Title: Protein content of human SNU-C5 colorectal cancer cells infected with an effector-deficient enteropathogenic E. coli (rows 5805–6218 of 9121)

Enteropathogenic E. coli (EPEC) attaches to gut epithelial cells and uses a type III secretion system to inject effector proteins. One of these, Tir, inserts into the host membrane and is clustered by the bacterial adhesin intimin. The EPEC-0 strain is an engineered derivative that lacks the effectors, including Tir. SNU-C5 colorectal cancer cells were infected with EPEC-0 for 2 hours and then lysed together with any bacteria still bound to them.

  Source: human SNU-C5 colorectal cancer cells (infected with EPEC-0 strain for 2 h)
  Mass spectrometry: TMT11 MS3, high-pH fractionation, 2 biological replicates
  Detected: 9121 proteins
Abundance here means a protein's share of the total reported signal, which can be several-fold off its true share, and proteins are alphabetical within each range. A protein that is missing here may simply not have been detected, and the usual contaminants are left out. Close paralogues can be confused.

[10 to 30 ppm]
symbol	organism
ABHD5	Homo sapiens
accB	Escherichia coli
ACP2	Homo sapiens
acuI	Escherichia coli
AEBP2	Homo sapiens
AGAP3	Homo sapiens
AGGF1	Homo sapiens
alaA	Escherichia coli
ALG9	Homo sapiens
ALKBH5	Homo sapiens
ANKRD52	Homo sapiens
ANXA8L1	Homo sapiens
AP1S1	Homo sapiens
AP5Z1	Homo sapiens
APOBEC3B	Homo sapiens
APOE	Homo sapiens
ARB2A	Homo sapiens
ARL8A	Homo sapiens
ARMH3	Homo sapiens
aroC	Escherichia coli
ARVCF	Homo sapiens
ASAP1	Homo sapiens
ASMTL	Homo sapiens
ASPHD2	Homo sapiens
ASXL2	Homo sapiens
ATG2A	Homo sapiens
ATP1A3	Homo sapiens
ATXN3	Homo sapiens
AVEN	Homo sapiens
B3GALT6	Homo sapiens
B3GNT2	Homo sapiens
B3GNT3	Homo sapiens
BACH1	Homo sapiens
BAG5	Homo sapiens
BAK1	Homo sapiens
BCL7B	Homo sapiens
BICD1	Homo sapiens
BLOC1S3	Homo sapiens
BLOC1S6	Homo sapiens
BRD3	Homo sapiens
BRWD1	Homo sapiens
C18orf21	Homo sapiens
C18orf32	Homo sapiens
C1GALT1C1	Homo sapiens
C5orf22	Homo sapiens
CAMK2G	Homo sapiens
CARD19	Homo sapiens
CCDC71L	Homo sapiens
CCNDBP1	Homo sapiens
CD320	Homo sapiens
CDC34	Homo sapiens
CDC42EP2	Homo sapiens
CDC42EP4	Homo sapiens
CDK11B	Homo sapiens
CDK16	Homo sapiens
CDKN2AIPNL	Homo sapiens
CDR2	Homo sapiens
CEP290	Homo sapiens
CEP350	Homo sapiens
CEP78	Homo sapiens
CHD6	Homo sapiens
CHD7	Homo sapiens
CHD9	Homo sapiens
CHST14	Homo sapiens
CIAO2B	Homo sapiens
CLCN3	Homo sapiens
CLYBL	Homo sapiens
CNOT8	Homo sapiens
COBL	Homo sapiens
COMMD5	Homo sapiens
COQ7	Homo sapiens
COQ8B	Homo sapiens
COX18	Homo sapiens
cpoB	Escherichia coli
CROCC2	Homo sapiens
CRTC2	Homo sapiens
CSNK1G1	Homo sapiens
CTBS	Homo sapiens
CWC25	Homo sapiens
CXCL2	Homo sapiens
CXCL3	Homo sapiens
cysP	Escherichia coli
CYSRT1	Homo sapiens
cysS	Escherichia coli
dacC	Escherichia coli
DAPK3	Homo sapiens
DECR2	Homo sapiens
degQ	Escherichia coli
DENND4A	Homo sapiens
deoC	Escherichia coli
der	Escherichia coli
DESI1	Homo sapiens
DHTKD1	Homo sapiens
DLG3	Homo sapiens
DMAC2	Homo sapiens
DOP1B	Homo sapiens
DPM3	Homo sapiens
dsbC	Escherichia coli
DSC2	Homo sapiens
DYM	Homo sapiens
DYNLT3	Homo sapiens
EGR1	Homo sapiens
EIF4EBP2	Homo sapiens
ELF2	Homo sapiens
ENDOG	Homo sapiens
ENGASE	Homo sapiens
EPG5	Homo sapiens
EPN1	Homo sapiens
ERBIN	Homo sapiens
ERCC1	Homo sapiens
ERCC4	Homo sapiens
ERF	Homo sapiens
ESRP1	Homo sapiens
EXT2	Homo sapiens
EXTL2	Homo sapiens
EXTL3	Homo sapiens
fabH	Escherichia coli
FAM20B	Homo sapiens
FAM76A	Homo sapiens
FBXL20	Homo sapiens
FCF1	Homo sapiens
FOSL2	Homo sapiens
FOXA1	Homo sapiens
FOXO3	Homo sapiens
FRMD6	Homo sapiens
FTL	Homo sapiens
fur	Escherichia coli
galF	Escherichia coli
GALNT6	Homo sapiens
galU	Escherichia coli
GBP3	Homo sapiens
gcvT	Escherichia coli
GDAP2	Homo sapiens
GEMIN8	Homo sapiens
GHDC	Homo sapiens
gltB	Escherichia coli
GNG10	Homo sapiens
GPAM	Homo sapiens
GPR180	Homo sapiens
GPS2	Homo sapiens
GRK6	Homo sapiens
grxB	Escherichia coli
grxC	Escherichia coli
GSE1	Homo sapiens
gshB	Escherichia coli
gstA	Escherichia coli
GSTZ1	Homo sapiens
HDAC4	Homo sapiens
HDAC6	Homo sapiens
hinT	Escherichia coli
HLA-C	Homo sapiens
HLA-E	Homo sapiens
hldE	Escherichia coli
hmp	Escherichia coli
HOXA11	Homo sapiens
HPDL	Homo sapiens
IAH1	Homo sapiens
ICMT	Homo sapiens
IKBKB	Homo sapiens
ING5	Homo sapiens
IPO13	Homo sapiens
IRF1	Homo sapiens
ispG	Escherichia coli
KANK2	Homo sapiens
KCTD14	Homo sapiens
KHDC4	Homo sapiens
KIAA1191	Homo sapiens
KLHL9	Homo sapiens
KMT2D	Homo sapiens
LACTB	Homo sapiens
LCN2	Homo sapiens
LENG9	Homo sapiens
lepB	Escherichia coli
ligA	Escherichia coli
LLPH	Homo sapiens
LMBRD1	Homo sapiens
LONP2	Homo sapiens
LPGAT1	Homo sapiens
LSM5	Homo sapiens
LY75	Homo sapiens
manA	Escherichia coli
MAPKAP1	Homo sapiens
MCUB	Homo sapiens
MCUR1	Homo sapiens
MEA1	Homo sapiens
MED11	Homo sapiens
MED30	Homo sapiens
MED9	Homo sapiens
MEF2D	Homo sapiens
MEN1	Homo sapiens
menB	Escherichia coli
miaB	Escherichia coli
MID1IP1	Homo sapiens
MIER2	Homo sapiens
MIS18BP1	Homo sapiens
MLST8	Homo sapiens
MND1	Homo sapiens
MOB3A	Homo sapiens
MRPL42	Homo sapiens
MRPS21	Homo sapiens
MT-ND5	Homo sapiens
MT1E	Homo sapiens
MT2A	Homo sapiens
MTARC2	Homo sapiens
MTFP1	Homo sapiens
MTMR2	Homo sapiens
MTMR9	Homo sapiens
MUC13	Homo sapiens
mutS	Escherichia coli
MYH16	Homo sapiens
MYO1F	Homo sapiens
MYO5C	Homo sapiens
MZT1	Homo sapiens
narL	Escherichia coli
ndk	Escherichia coli
NFKBIL1	Homo sapiens
NGEF	Homo sapiens
nirD	Escherichia coli
NKAP	Homo sapiens
NME6	Homo sapiens
NMNAT1	Homo sapiens
NOTCH1	Homo sapiens
NRBF2	Homo sapiens
nrdD	Escherichia coli
NRP1	Homo sapiens
NUDT16	Homo sapiens
nusG	Escherichia coli
OMA1	Homo sapiens
ompR	Escherichia coli
ompT	Escherichia coli
OTULINL	Homo sapiens
OXR1	Homo sapiens
P29368	Escherichia coli
PALM2AKAP2	Homo sapiens
panC	Escherichia coli
PATZ1	Homo sapiens
PAXIP1	Homo sapiens
PCDH1	Homo sapiens
PCGF6	Homo sapiens
PCTP	Homo sapiens
PEDS1	Homo sapiens
pepQ	Escherichia coli
PEX12	Homo sapiens
PHC3	Homo sapiens
PIAS2	Homo sapiens
PIBF1	Homo sapiens
PIK3CA	Homo sapiens
PIK3CB	Homo sapiens
PIKFYVE	Homo sapiens
PKNOX1	Homo sapiens
PLCG2	Homo sapiens
PLLP	Homo sapiens
PLSCR1	Homo sapiens
POGLUT2	Homo sapiens
polA	Escherichia coli
PPCDC	Homo sapiens
PPP1R14B	Homo sapiens
PPP1R3D	Homo sapiens
PPTC7	Homo sapiens
PRDM10	Homo sapiens
PRKCE	Homo sapiens
purT	Escherichia coli
purU	Escherichia coli
pyrC	Escherichia coli
QSOX1	Homo sapiens
RAB11B	Homo sapiens
RAB19	Homo sapiens
RAB29	Homo sapiens
RAD54L2	Homo sapiens
RALYL	Homo sapiens
RANGRF	Homo sapiens
RBKS	Homo sapiens
RBMX2	Homo sapiens
REEP4	Homo sapiens
REEP6	Homo sapiens
RELB	Homo sapiens
RETREG3	Homo sapiens
RFT1	Homo sapiens
RFX5	Homo sapiens
RIC8B	Homo sapiens
rimM	Escherichia coli
RIOK2	Homo sapiens
rlpA	Escherichia coli
RNASEH1	Homo sapiens
RNASEH2C	Homo sapiens
RNF149	Homo sapiens
RPL36AL	Homo sapiens
rpmC	Escherichia coli
RPP25L	Homo sapiens
RPUSD3	Homo sapiens
RXRB	Homo sapiens
RYBP	Homo sapiens
SASS6	Homo sapiens
SCLY	Homo sapiens
SDHAF2	Homo sapiens
SDR39U1	Homo sapiens
SDSL	Homo sapiens
secG	Escherichia coli
SERF2	Homo sapiens
SGO1	Homo sapiens
SGTB	Homo sapiens
SH2D3A	Homo sapiens
SHROOM1	Homo sapiens
SIGMAR1	Homo sapiens
SIX4	Homo sapiens
SKIC2	Homo sapiens
SLC15A4	Homo sapiens
SLC25A46	Homo sapiens
SLC30A6	Homo sapiens
SLC35E1	Homo sapiens
SLC39A11	Homo sapiens
SLC4A11	Homo sapiens
SLC7A6OS	Homo sapiens
SMAGP	Homo sapiens
SMARCD1	Homo sapiens
SMTN	Homo sapiens
SMURF2	Homo sapiens
SNAPC1	Homo sapiens
SNAPC4	Homo sapiens
SP2	Homo sapiens
SPRYD3	Homo sapiens
spy	Escherichia coli
SREK1IP1	Homo sapiens
srmB	Escherichia coli
ST3GAL4	Homo sapiens
STX6	Homo sapiens
sufC	Escherichia coli
SYNE3	Homo sapiens
SYNGR2	Homo sapiens
SYNJ1	Homo sapiens
SYVN1	Homo sapiens
TACO1	Homo sapiens
TADA2B	Homo sapiens
TAF5L	Homo sapiens
TAF8	Homo sapiens
TAF9	Homo sapiens
TARBP2	Homo sapiens
TBC1D23	Homo sapiens
TCF3	Homo sapiens
TCIRG1	Homo sapiens
THAP11	Homo sapiens
thrC	Escherichia coli
thyA	Escherichia coli
TIMM17A	Homo sapiens
TJP3	Homo sapiens
TLE3	Homo sapiens
TMEM14C	Homo sapiens
TMEM160	Homo sapiens
TMEM161A	Homo sapiens
TMEM185B	Homo sapiens
TMEM223	Homo sapiens
TMEM30B	Homo sapiens
TMEM41A	Homo sapiens
TMX4	Homo sapiens
TNRC18	Homo sapiens
TRAPPC10	Homo sapiens
TRIM2	Homo sapiens
TRIM65	Homo sapiens
TRMT13	Homo sapiens
TSPAN15	Homo sapiens
TSR2	Homo sapiens
TSR3	Homo sapiens
TTC12	Homo sapiens
TTC13	Homo sapiens
TTC39A	Homo sapiens
TTL	Homo sapiens
TUBGCP6	Homo sapiens
tuf2	Escherichia coli
TXNDC15	Homo sapiens
TYSND1	Homo sapiens
UBE2L6	Homo sapiens
UBL7	Homo sapiens
UCKL1	Homo sapiens
UQCC6	Homo sapiens
USF2	Homo sapiens
USP28	Homo sapiens
UVSSA	Homo sapiens
VAV3	Homo sapiens
VHL	Homo sapiens
VMA12	Homo sapiens
VPS37A	Homo sapiens
WDR13	Homo sapiens
WDR59	Homo sapiens
WDR62	Homo sapiens
WDR7	Homo sapiens
yaeH	Escherichia coli
ybiT	Escherichia coli
yciI	Escherichia coli
ydgA	Escherichia coli
YEATS2	Homo sapiens
yggL	Escherichia coli
yhgF	Escherichia coli
yicC	Escherichia coli
yidC	Escherichia coli
yihI	Escherichia coli
ymgD	Escherichia coli
YOD1	Homo sapiens
yqjH	Escherichia coli
ZBTB8OS	Homo sapiens
ZDHHC21	Homo sapiens
ZFP42	Homo sapiens
ZFYVE1	Homo sapiens
ZNF106	Homo sapiens
ZNF121	Homo sapiens
ZNF143	Homo sapiens
ZNF277	Homo sapiens
ZNF280D	Homo sapiens
ZNF292	Homo sapiens
ZNF428	Homo sapiens
ZNF668	Homo sapiens
ZNF768	Homo sapiens
ZNF773	Homo sapiens
ZNHIT2	Homo sapiens
ZYG11B	Homo sapiens